## MYO6, Unconventional myosin-VI, Felis catus

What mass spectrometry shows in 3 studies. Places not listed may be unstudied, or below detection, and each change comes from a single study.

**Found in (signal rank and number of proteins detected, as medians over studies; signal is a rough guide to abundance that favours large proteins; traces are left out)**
renal cortex: #200 of 2600 (1 study)
oocytes: #300 of 3200 (1 study)
renal medulla: #290 of 2400 (1 study)
skeletal muscle: #650 of 2100 (1 study)